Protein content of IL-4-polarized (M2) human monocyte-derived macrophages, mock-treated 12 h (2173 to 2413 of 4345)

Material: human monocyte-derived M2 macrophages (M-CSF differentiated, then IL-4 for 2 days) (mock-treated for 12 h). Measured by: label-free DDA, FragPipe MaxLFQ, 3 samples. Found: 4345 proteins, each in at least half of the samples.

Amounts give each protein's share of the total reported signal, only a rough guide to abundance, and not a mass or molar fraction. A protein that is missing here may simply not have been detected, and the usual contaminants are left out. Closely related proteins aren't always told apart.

{"gene": "DDX21", "protein_name": "Nucleolar RNA helicase 2", "amount (ppm)": 41}
{"gene": "TP53I11", "protein_name": "Tumor protein p53-inducible protein 11", "amount (ppm)": 41}
{"gene": "NDUFB8", "protein_name": "NADH dehydrogenase [ubiquinone] 1 beta subcomplex subunit 8, mitochondrial", "amount (ppm)": 41}
{"gene": "PTPN23", "protein_name": "Tyrosine-protein phosphatase non-receptor type 23", "amount (ppm)": 41}
{"gene": "UBASH3B", "protein_name": "Ubiquitin-associated and SH3 domain-containing protein B", "amount (ppm)": 41}
{"gene": "INPP5D", "protein_name": "Phosphatidylinositol 3,4,5-trisphosphate 5-phosphatase 1", "amount (ppm)": 41}
{"gene": "MATK", "protein_name": "Megakaryocyte-associated tyrosine-protein kinase", "amount (ppm)": 41}
{"gene": "BAX", "protein_name": "Apoptosis regulator BAX", "amount (ppm)": 41}
{"gene": "GALE", "protein_name": "UDP-glucose 4-epimerase", "amount (ppm)": 41}
{"gene": "SLC30A7", "protein_name": "Zinc transporter 7", "amount (ppm)": 41}
{"gene": "UBQLN1", "protein_name": "Ubiquilin-1", "amount (ppm)": 41}
{"gene": "RAB20", "protein_name": "Ras-related protein Rab-20", "amount (ppm)": 41}
{"gene": "CIAO2A", "protein_name": "Cytosolic iron-sulfur assembly component 2A", "amount (ppm)": 41}
{"gene": "PDCD5", "protein_name": "Programmed cell death protein 5", "amount (ppm)": 41}
{"gene": "GK", "protein_name": "Glycerol kinase", "amount (ppm)": 41}
{"gene": "ARGLU1", "protein_name": "Arginine and glutamate-rich protein 1", "amount (ppm)": 41}
{"gene": "PIGT", "protein_name": "GPI-anchor transamidase component PIGT", "amount (ppm)": 41}
{"gene": "GOLPH3", "protein_name": "Golgi phosphoprotein 3", "amount (ppm)": 41}
{"gene": "NAA10", "protein_name": "N-alpha-acetyltransferase 10", "amount (ppm)": 40}
{"gene": "GRAMD4", "protein_name": "GRAM domain-containing protein 4", "amount (ppm)": 40}
{"gene": "LRRC47", "protein_name": "Leucine-rich repeat-containing protein 47", "amount (ppm)": 40}
{"gene": "OAS2", "protein_name": "2'-5'-oligoadenylate synthase 2", "amount (ppm)": 40}
{"gene": "DCTN4", "protein_name": "Dynactin subunit 4", "amount (ppm)": 40}
{"gene": "LY9", "protein_name": "T-lymphocyte surface antigen Ly-9", "amount (ppm)": 40}
{"gene": "DOCK11", "protein_name": "Dedicator of cytokinesis protein 11", "amount (ppm)": 40}
{"gene": "SEH1L", "protein_name": "Nucleoporin SEH1", "amount (ppm)": 40}
{"gene": "CRTAP", "protein_name": "Cartilage-associated protein", "amount (ppm)": 40}
{"gene": "GOLGA2", "protein_name": "Golgin subfamily A member 2", "amount (ppm)": 40}
{"gene": "STX5", "protein_name": "Syntaxin-5", "amount (ppm)": 40}
{"gene": "TMX4", "protein_name": "Thioredoxin-related transmembrane protein 4", "amount (ppm)": 40}
{"gene": "TMEM38B", "protein_name": "Trimeric intracellular cation channel type B", "amount (ppm)": 40}
{"gene": "PPCS", "protein_name": "Phosphopantothenate--cysteine ligase", "amount (ppm)": 40}
{"gene": "MTX2", "protein_name": "Metaxin-2", "amount (ppm)": 40}
{"gene": "TMEM106B", "protein_name": "Transmembrane protein 106B", "amount (ppm)": 40}
{"gene": "ERLEC1", "protein_name": "Endoplasmic reticulum lectin 1", "amount (ppm)": 40}
{"gene": "MACF1", "protein_name": "Microtubule-actin cross-linking factor 1, isoforms 1/2/3/4/5", "amount (ppm)": 40}
{"gene": "GALNT1", "protein_name": "Polypeptide N-acetylgalactosaminyltransferase 1", "amount (ppm)": 40}
{"gene": "ORMDL2", "protein_name": "ORM1-like protein 2", "amount (ppm)": 40}
{"gene": "MEAK7", "protein_name": "MTOR-associated protein MEAK7", "amount (ppm)": 40}
{"gene": "GNPTAB", "protein_name": "N-acetylglucosamine-1-phosphotransferase subunits alpha/beta", "amount (ppm)": 40}
{"gene": "KIF13B", "protein_name": "Kinesin-like protein KIF13B", "amount (ppm)": 40}
{"gene": "CCR1", "protein_name": "C-C chemokine receptor type 1", "amount (ppm)": 40}
{"gene": "VAV1", "protein_name": "Proto-oncogene vav", "amount (ppm)": 40}
{"gene": "TIPRL", "protein_name": "TIP41-like protein", "amount (ppm)": 40}
{"gene": "CD37", "protein_name": "Leukocyte antigen CD37", "amount (ppm)": 40}
{"gene": "PGM1", "protein_name": "Phosphoglucomutase-1", "amount (ppm)": 40}
{"gene": "ATOX1", "protein_name": "Copper transport protein ATOX1", "amount (ppm)": 40}
{"gene": "DDX42", "protein_name": "ATP-dependent RNA helicase DDX42", "amount (ppm)": 40}
{"gene": "MCU", "protein_name": "Calcium uniporter protein, mitochondrial", "amount (ppm)": 40}
{"gene": "RPA3", "protein_name": "Replication protein A 14 kDa subunit", "amount (ppm)": 40}
{"gene": "NOP2", "protein_name": "28S rRNA (cytosine(4447)-C(5))-methyltransferase", "amount (ppm)": 40}
{"gene": "TNKS1BP1", "protein_name": "182 kDa tankyrase-1-binding protein", "amount (ppm)": 39}
{"gene": "CASP3", "protein_name": "Caspase-3", "amount (ppm)": 39}
{"gene": "PRXL2B", "protein_name": "Prostamide/prostaglandin F synthase", "amount (ppm)": 39}
{"gene": "EOGT", "protein_name": "EGF domain-specific O-linked N-acetylglucosamine transferase", "amount (ppm)": 39}
{"gene": "SIAE", "protein_name": "Sialate O-acetylesterase", "amount (ppm)": 39}
{"gene": "NUP133", "protein_name": "Nuclear pore complex protein Nup133", "amount (ppm)": 39}
{"gene": "ZC3H18", "protein_name": "Zinc finger CCCH domain-containing protein 18", "amount (ppm)": 39}
{"gene": "HDGFL2", "protein_name": "Hepatoma-derived growth factor-related protein 2", "amount (ppm)": 39}
{"gene": "PILRA", "protein_name": "Paired immunoglobulin-like type 2 receptor alpha", "amount (ppm)": 39}
{"gene": "IPO7", "protein_name": "Importin-7", "amount (ppm)": 39}
{"gene": "ARPC5L", "protein_name": "Actin-related protein 2/3 complex subunit 5-like protein", "amount (ppm)": 39}
{"gene": "RPS21", "protein_name": "Small ribosomal subunit protein eS21", "amount (ppm)": 39}
{"gene": "ABHD14B", "protein_name": "Putative protein-lysine deacylase ABHD14B", "amount (ppm)": 39}
{"gene": "SH3GLB1", "protein_name": "Endophilin-B1", "amount (ppm)": 39}
{"gene": "THBS1", "protein_name": "Thrombospondin-1", "amount (ppm)": 39}
{"gene": "STRN4", "protein_name": "Striatin-4", "amount (ppm)": 39}
{"gene": "ERGIC3", "protein_name": "Endoplasmic reticulum-Golgi intermediate compartment protein 3", "amount (ppm)": 39}
{"gene": "SNRPB2", "protein_name": "U2 small nuclear ribonucleoprotein B''", "amount (ppm)": 39}
{"gene": "HYCC2", "protein_name": "Hyccin 2", "amount (ppm)": 39}
{"gene": "ARHGEF7", "protein_name": "Rho guanine nucleotide exchange factor 7", "amount (ppm)": 39}
{"gene": "GRSF1", "protein_name": "G-rich sequence factor 1", "amount (ppm)": 39}
{"gene": "TMED3", "protein_name": "Transmembrane emp24 domain-containing protein 3", "amount (ppm)": 39}
{"gene": "MROH1", "protein_name": "Maestro heat-like repeat-containing protein family member 1", "amount (ppm)": 39}
{"gene": "PRKCA", "protein_name": "Protein kinase C alpha type", "amount (ppm)": 39}
{"gene": "RUVBL2", "protein_name": "RuvB-like 2", "amount (ppm)": 39}
{"gene": "BTD", "protein_name": "Biotinidase", "amount (ppm)": 39}
{"gene": "ROGDI", "protein_name": "Protein rogdi homolog", "amount (ppm)": 39}
{"gene": "RCN2", "protein_name": "Reticulocalbin-2", "amount (ppm)": 39}
{"gene": "RPA2", "protein_name": "Replication protein A 32 kDa subunit", "amount (ppm)": 39}
{"gene": "SBDS", "protein_name": "Ribosome maturation protein SBDS", "amount (ppm)": 39}
{"gene": "ADA", "protein_name": "Adenosine deaminase", "amount (ppm)": 39}
{"gene": "LYPLAL1", "protein_name": "Lysophospholipase-like protein 1", "amount (ppm)": 39}
{"gene": "YLPM1", "protein_name": "YLP motif-containing protein 1", "amount (ppm)": 38}
{"gene": "PMM2", "protein_name": "Phosphomannomutase 2", "amount (ppm)": 38}
{"gene": "GPS1", "protein_name": "COP9 signalosome complex subunit 1", "amount (ppm)": 38}
{"gene": "CCAR1", "protein_name": "Cell division cycle and apoptosis regulator protein 1", "amount (ppm)": 38}
{"gene": "BLTP3A", "protein_name": "Bridge-like lipid transfer protein family member 3A", "amount (ppm)": 38}
{"gene": "BAK1", "protein_name": "Bcl-2 homologous antagonist/killer", "amount (ppm)": 38}
{"gene": "DNAJB1", "protein_name": "DnaJ homolog subfamily B member 1", "amount (ppm)": 38}
{"gene": "TRA2A", "protein_name": "Transformer-2 protein homolog alpha", "amount (ppm)": 38}
{"gene": "TST", "protein_name": "Thiosulfate sulfurtransferase", "amount (ppm)": 38}
{"gene": "EPS15L1", "protein_name": "Epidermal growth factor receptor substrate 15-like 1", "amount (ppm)": 38}
{"gene": "FNTA", "protein_name": "Protein farnesyltransferase/geranylgeranyltransferase type-1 subunit alpha", "amount (ppm)": 38}
{"gene": "NHLRC3", "protein_name": "NHL repeat-containing protein 3", "amount (ppm)": 38}
{"gene": "VPS16", "protein_name": "Vacuolar protein sorting-associated protein 16 homolog", "amount (ppm)": 38}
{"gene": "PYM1", "protein_name": "Partner of Y14 and mago", "amount (ppm)": 38}
{"gene": "DNAJC10", "protein_name": "DnaJ homolog subfamily C member 10", "amount (ppm)": 38}
{"gene": "CLIP1", "protein_name": "CAP-Gly domain-containing linker protein 1", "amount (ppm)": 38}
{"gene": "DGKZ", "protein_name": "Diacylglycerol kinase zeta", "amount (ppm)": 38}
{"gene": "SNRNP40", "protein_name": "U5 small nuclear ribonucleoprotein 40 kDa protein", "amount (ppm)": 38}
{"gene": "PPFIA1", "protein_name": "Liprin-alpha-1", "amount (ppm)": 38}
{"gene": "ACTL6A", "protein_name": "Actin-like protein 6A", "amount (ppm)": 38}
{"gene": "HDHD2", "protein_name": "Haloacid dehalogenase-like hydrolase domain-containing protein 2", "amount (ppm)": 38}
{"gene": "CAMK1D", "protein_name": "Calcium/calmodulin-dependent protein kinase type 1D", "amount (ppm)": 38}
{"gene": "CPNE1", "protein_name": "Copine-1", "amount (ppm)": 38}
{"gene": "LSM2", "protein_name": "U6 snRNA-associated Sm-like protein LSm2", "amount (ppm)": 38}
{"gene": "OGFR", "protein_name": "Opioid growth factor receptor", "amount (ppm)": 38}
{"gene": "COA3", "protein_name": "Cytochrome c oxidase assembly factor 3 homolog, mitochondrial", "amount (ppm)": 38}
{"gene": "WASHC4", "protein_name": "WASH complex subunit 4", "amount (ppm)": 38}
{"gene": "GMIP", "protein_name": "GEM-interacting protein", "amount (ppm)": 38}
{"gene": "PALLD", "protein_name": "Palladin", "amount (ppm)": 38}
{"gene": "BRI3BP", "protein_name": "BRI3-binding protein", "amount (ppm)": 37}
{"gene": "NRBP1", "protein_name": "Nuclear receptor-binding protein", "amount (ppm)": 37}
{"gene": "TAOK2", "protein_name": "Serine/threonine-protein kinase TAO2", "amount (ppm)": 37}
{"gene": "RRS1", "protein_name": "Ribosome biogenesis regulatory protein homolog", "amount (ppm)": 37}
{"gene": "SERPINB2", "protein_name": "Plasminogen activator inhibitor 2", "amount (ppm)": 37}
{"gene": "CHCHD4", "protein_name": "Mitochondrial intermembrane space import and assembly protein 40", "amount (ppm)": 37}
{"gene": "COX7A2L", "protein_name": "Cytochrome c oxidase subunit 7A2-like, mitochondrial", "amount (ppm)": 37}
{"gene": "FAM98A", "protein_name": "Protein FAM98A", "amount (ppm)": 37}
{"gene": "PIGK", "protein_name": "GPI-anchor transamidase", "amount (ppm)": 37}
{"gene": "SERPINB8", "protein_name": "Serpin B8", "amount (ppm)": 37}
{"gene": "LILRA6", "protein_name": "Leukocyte immunoglobulin-like receptor subfamily A member 6", "amount (ppm)": 37}
{"gene": "TMEM9B", "protein_name": "Transmembrane protein 9B", "amount (ppm)": 37}
{"gene": "YTHDF3", "protein_name": "YTH domain-containing family protein 3", "amount (ppm)": 37}
{"gene": "CMAS", "protein_name": "N-acylneuraminate cytidylyltransferase", "amount (ppm)": 37}
{"gene": "PPP2R5D", "protein_name": "Serine/threonine-protein phosphatase 2A 56 kDa regulatory subunit delta isoform", "amount (ppm)": 37}
{"gene": "ATXN2L", "protein_name": "Ataxin-2-like protein", "amount (ppm)": 37}
{"gene": "HCCS", "protein_name": "Holocytochrome c-type synthase", "amount (ppm)": 37}
{"gene": "HYPK", "protein_name": "Huntingtin-interacting protein K", "amount (ppm)": 37}
{"gene": "NPLOC4", "protein_name": "Nuclear protein localization protein 4 homolog", "amount (ppm)": 37}
{"gene": "ITPR1", "protein_name": "Inositol 1,4,5-trisphosphate-gated calcium channel ITPR1", "amount (ppm)": 37}
{"gene": "VPS33A", "protein_name": "Vacuolar protein sorting-associated protein 33A", "amount (ppm)": 37}
{"gene": "TOP2B", "protein_name": "DNA topoisomerase 2-beta", "amount (ppm)": 37}
{"gene": "SLC27A4", "protein_name": "Long-chain fatty acid transport protein 4", "amount (ppm)": 37}
{"gene": "CST3", "protein_name": "Cystatin-C", "amount (ppm)": 37}
{"gene": "APLP2", "protein_name": "Amyloid beta precursor like protein 2", "amount (ppm)": 37}
{"gene": "CRELD2", "protein_name": "Protein disulfide isomerase CRELD2", "amount (ppm)": 37}
{"gene": "YARS2", "protein_name": "Tyrosine--tRNA ligase, mitochondrial", "amount (ppm)": 37}
{"gene": "PURA", "protein_name": "Transcriptional activator protein Pur-alpha", "amount (ppm)": 37}
{"gene": "PFDN2", "protein_name": "Prefoldin subunit 2", "amount (ppm)": 37}
{"gene": "MRPS22", "protein_name": "Small ribosomal subunit protein mS22", "amount (ppm)": 37}
{"gene": "TSPAN3", "protein_name": "Tetraspanin-3", "amount (ppm)": 37}
{"gene": "ME3", "protein_name": "NADP-dependent malic enzyme, mitochondrial", "amount (ppm)": 37}
{"gene": "SLC11A1", "protein_name": "Natural resistance-associated macrophage protein 1", "amount (ppm)": 37}
{"gene": "PNPT1", "protein_name": "Polyribonucleotide nucleotidyltransferase 1, mitochondrial", "amount (ppm)": 37}
{"gene": "EIF2B3", "protein_name": "Translation initiation factor eIF2B subunit gamma", "amount (ppm)": 37}
{"gene": "COMMD3", "protein_name": "COMM domain-containing protein 3", "amount (ppm)": 36}
{"gene": "COPS4", "protein_name": "COP9 signalosome complex subunit 4", "amount (ppm)": 36}
{"gene": "NAXE", "protein_name": "NAD(P)H-hydrate epimerase", "amount (ppm)": 36}
{"gene": "CARHSP1", "protein_name": "Calcium-regulated heat-stable protein 1", "amount (ppm)": 36}
{"gene": "MAP1LC3B2", "protein_name": "Microtubule-associated protein 1 light chain 3 beta 2", "amount (ppm)": 36}
{"gene": "SMC1A", "protein_name": "Structural maintenance of chromosomes protein 1A", "amount (ppm)": 36}
{"gene": "EIF2A", "protein_name": "Eukaryotic translation initiation factor 2A", "amount (ppm)": 36}
{"gene": "CARS1", "protein_name": "Cysteine--tRNA ligase, cytoplasmic", "amount (ppm)": 36}
{"gene": "SART3", "protein_name": "Spliceosome associated factor 3, U4/U6 recycling protein", "amount (ppm)": 36}
{"gene": "HK2", "protein_name": "Hexokinase-2", "amount (ppm)": 36}
{"gene": "TRAPPC1", "protein_name": "Trafficking protein particle complex subunit 1", "amount (ppm)": 36}
{"gene": "FARP1", "protein_name": "FERM, ARHGEF and pleckstrin domain-containing protein 1", "amount (ppm)": 36}
{"gene": "BRK1", "protein_name": "Protein BRICK1", "amount (ppm)": 36}
{"gene": "RMDN2", "protein_name": "Regulator of microtubule dynamics protein 2", "amount (ppm)": 36}
{"gene": "RAP2C", "protein_name": "Ras-related protein Rap-2c", "amount (ppm)": 36}
{"gene": "RAB22A", "protein_name": "Ras-related protein Rab-22A", "amount (ppm)": 36}
{"gene": "GMPPA", "protein_name": "Mannose-1-phosphate guanylyltransferase regulatory subunit alpha", "amount (ppm)": 36}
{"gene": "CWC27", "protein_name": "Spliceosome-associated protein CWC27 homolog", "amount (ppm)": 36}
{"gene": "SELPLG", "protein_name": "P-selectin glycoprotein ligand 1", "amount (ppm)": 36}
{"gene": "ACOX3", "protein_name": "Peroxisomal acyl-coenzyme A oxidase 3", "amount (ppm)": 36}
{"gene": "SCYL1", "protein_name": "N-terminal kinase-like protein", "amount (ppm)": 36}
{"gene": "IFIT1", "protein_name": "Antiviral innate immune response effector IFIT1", "amount (ppm)": 36}
{"gene": "PLXND1", "protein_name": "Plexin-D1", "amount (ppm)": 36}
{"gene": "FNDC3B", "protein_name": "Fibronectin type III domain-containing protein 3B", "amount (ppm)": 36}
{"gene": "DAPK1", "protein_name": "Death-associated protein kinase 1", "amount (ppm)": 36}
{"gene": "MYD88", "protein_name": "Myeloid differentiation primary response protein MyD88", "amount (ppm)": 36}
{"gene": "COQ9", "protein_name": "Ubiquinone biosynthesis protein COQ9, mitochondrial", "amount (ppm)": 36}
{"gene": "BNIP2", "protein_name": "BCL2/adenovirus E1B 19 kDa protein-interacting protein 2", "amount (ppm)": 36}
{"gene": "PPP1R12A", "protein_name": "Protein phosphatase 1 regulatory subunit 12A", "amount (ppm)": 36}
{"gene": "THUMPD1", "protein_name": "THUMP domain-containing protein 1", "amount (ppm)": 36}
{"gene": "TNFAIP2", "protein_name": "Tumor necrosis factor alpha-induced protein 2", "amount (ppm)": 36}
{"gene": "ATG16L1", "protein_name": "Autophagy-related protein 16-1", "amount (ppm)": 35}
{"gene": "MFN2", "protein_name": "Mitofusin-2", "amount (ppm)": 35}
{"gene": "UBXN6", "protein_name": "UBX domain-containing protein 6", "amount (ppm)": 35}
{"gene": "PTDSS1", "protein_name": "Phosphatidylserine synthase 1", "amount (ppm)": 35}
{"gene": "VTA1", "protein_name": "Vacuolar protein sorting-associated protein VTA1 homolog", "amount (ppm)": 35}
{"gene": "CELF2", "protein_name": "CUGBP Elav-like family member 2", "amount (ppm)": 35}
{"gene": "CSE1L", "protein_name": "Exportin-2", "amount (ppm)": 35}
{"gene": "NFS1", "protein_name": "Cysteine desulfurase", "amount (ppm)": 35}
{"gene": "VPS45", "protein_name": "Vacuolar protein sorting-associated protein 45", "amount (ppm)": 35}
{"gene": "MME", "protein_name": "Neprilysin", "amount (ppm)": 35}
{"gene": "ARMT1", "protein_name": "Damage-control phosphatase ARMT1", "amount (ppm)": 35}
{"gene": "ENPP4", "protein_name": "Bis(5'-adenosyl)-triphosphatase ENPP4", "amount (ppm)": 35}
{"gene": "GOT1", "protein_name": "Aspartate aminotransferase, cytoplasmic", "amount (ppm)": 35}
{"gene": "RBM26", "protein_name": "RNA-binding protein 26", "amount (ppm)": 35}
{"gene": "DRG1", "protein_name": "Developmentally-regulated GTP-binding protein 1", "amount (ppm)": 35}
{"gene": "ZFPL1", "protein_name": "Zinc finger protein-like 1", "amount (ppm)": 35}
{"gene": "GOLT1B", "protein_name": "Vesicle transport protein GOT1B", "amount (ppm)": 35}
{"gene": "TK2", "protein_name": "Thymidine kinase 2, mitochondrial", "amount (ppm)": 35}
{"gene": "SEC11C", "protein_name": "Signal peptidase complex catalytic subunit SEC11C", "amount (ppm)": 35}
{"gene": "EBNA1BP2", "protein_name": "Probable rRNA-processing protein EBP2", "amount (ppm)": 35}
{"gene": "SFXN1", "protein_name": "Sideroflexin-1", "amount (ppm)": 35}
{"gene": "COASY", "protein_name": "Bifunctional coenzyme A synthase", "amount (ppm)": 35}
{"gene": "PDHX", "protein_name": "Pyruvate dehydrogenase protein X component, mitochondrial", "amount (ppm)": 35}
{"gene": "IKBKG", "protein_name": "NF-kappa-B essential modulator", "amount (ppm)": 35}
{"gene": "RAP2A", "protein_name": "Ras-related protein Rap-2a", "amount (ppm)": 35}
{"gene": "PTP4A2", "protein_name": "Protein tyrosine phosphatase type IVA 2", "amount (ppm)": 35}
{"gene": "GDE1", "protein_name": "Glycerophosphodiester phosphodiesterase 1", "amount (ppm)": 35}
{"gene": "STARD3NL", "protein_name": "STARD3 N-terminal-like protein", "amount (ppm)": 35}
{"gene": "HSD17B14", "protein_name": "L-fucose dehydrogenase", "amount (ppm)": 35}
{"gene": "CSGALNACT2", "protein_name": "Chondroitin sulfate N-acetylgalactosaminyltransferase 2", "amount (ppm)": 35}
{"gene": "LPCAT1", "protein_name": "Lysophosphatidylcholine acyltransferase 1", "amount (ppm)": 35}
{"gene": "ICAM3", "protein_name": "Intercellular adhesion molecule 3", "amount (ppm)": 35}
{"gene": "CAMK2D", "protein_name": "Calcium/calmodulin-dependent protein kinase type II subunit delta", "amount (ppm)": 34}
{"gene": "SH3KBP1", "protein_name": "SH3 domain-containing kinase-binding protein 1", "amount (ppm)": 34}
{"gene": "DYNLRB1", "protein_name": "Dynein light chain roadblock-type 1", "amount (ppm)": 34}
{"gene": "NUDT9", "protein_name": "ADP-ribose pyrophosphatase, mitochondrial", "amount (ppm)": 34}
{"gene": "UFSP2", "protein_name": "Ufm1-specific protease 2", "amount (ppm)": 34}
{"gene": "DYNLT1", "protein_name": "Dynein light chain Tctex-type 1", "amount (ppm)": 34}
{"gene": "ALG1", "protein_name": "Chitobiosyldiphosphodolichol beta-mannosyltransferase", "amount (ppm)": 34}
{"gene": "SLC12A6", "protein_name": "Solute carrier family 12 member 6", "amount (ppm)": 34}
{"gene": "DYNLT3", "protein_name": "Dynein light chain Tctex-type 3", "amount (ppm)": 34}
{"gene": "ADPRS", "protein_name": "ADP-ribosylhydrolase ARH3", "amount (ppm)": 34}
{"gene": "TNFAIP8", "protein_name": "Tumor necrosis factor alpha-induced protein 8", "amount (ppm)": 34}
{"gene": "PDS5A", "protein_name": "Sister chromatid cohesion protein PDS5 homolog A", "amount (ppm)": 34}
{"gene": "RNPS1", "protein_name": "RNA-binding protein with serine-rich domain 1", "amount (ppm)": 34}
{"gene": "APOOL", "protein_name": "MICOS complex subunit MIC27", "amount (ppm)": 34}
{"gene": "GPAA1", "protein_name": "GPI-anchor transamidase component GPAA1", "amount (ppm)": 34}
{"gene": "GNPTG", "protein_name": "N-acetylglucosamine-1-phosphotransferase subunit gamma", "amount (ppm)": 34}
{"gene": "TSG101", "protein_name": "Tumor susceptibility gene 101 protein", "amount (ppm)": 34}
{"gene": "TSNAX", "protein_name": "Translin-associated protein X", "amount (ppm)": 34}
{"gene": "NCOA7", "protein_name": "Nuclear receptor coactivator 7", "amount (ppm)": 34}
{"gene": "PTGR1", "protein_name": "Prostaglandin reductase 1", "amount (ppm)": 34}
{"gene": "TSFM", "protein_name": "Elongation factor Ts, mitochondrial", "amount (ppm)": 34}
{"gene": "WASHC3", "protein_name": "WASH complex subunit 3", "amount (ppm)": 34}
{"gene": "LNPEP", "protein_name": "Leucyl-cystinyl aminopeptidase", "amount (ppm)": 34}
{"gene": "UBXN7", "protein_name": "UBX domain-containing protein 7", "amount (ppm)": 34}
{"gene": "CTNNBL1", "protein_name": "Beta-catenin-like protein 1", "amount (ppm)": 34}
{"gene": "SGTB", "protein_name": "Small glutamine-rich tetratricopeptide repeat-containing protein beta", "amount (ppm)": 34}
{"gene": "TRNT1", "protein_name": "CCA tRNA nucleotidyltransferase 1, mitochondrial", "amount (ppm)": 34}
{"gene": "GDAP2", "protein_name": "Ganglioside-induced differentiation-associated protein 2", "amount (ppm)": 34}
{"gene": "QPCTL", "protein_name": "Glutaminyl-peptide cyclotransferase-like protein", "amount (ppm)": 34}
{"gene": "POLR2E", "protein_name": "DNA-directed RNA polymerases I, II, and III subunit RPABC1", "amount (ppm)": 34}
{"gene": "MFF", "protein_name": "Mitochondrial fission factor", "amount (ppm)": 34}